== LOC100299281 – PKS_ER domain-containing protein, Bos taurus ==

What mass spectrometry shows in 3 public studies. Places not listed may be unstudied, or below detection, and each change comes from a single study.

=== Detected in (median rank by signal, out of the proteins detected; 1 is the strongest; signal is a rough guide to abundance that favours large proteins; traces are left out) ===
myoblasts	rank 740 of 4800 (1 study)
submandibular gland	rank 1600 of 3100 (1 study)
kidney	rank 3200 of 5200 (1 study)

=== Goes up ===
conventional differentiation medium vs undifferentiated myoblasts in myoblast medium — primary bovine myoblast lines derived from skeletal muscle and expanded in culture — 1.4-fold (n=2)